**XP_017271993.1, 40S ribosomal protein SA isoform X1, Kryptolebias marmoratus**

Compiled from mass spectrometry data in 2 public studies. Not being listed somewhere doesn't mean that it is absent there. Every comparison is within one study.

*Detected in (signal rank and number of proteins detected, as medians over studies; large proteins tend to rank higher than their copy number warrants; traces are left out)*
gonad | #150 of 370 (1 study)
forebrain | #350 of 1200 (1 study)
brain | #300 of 810 (1 study)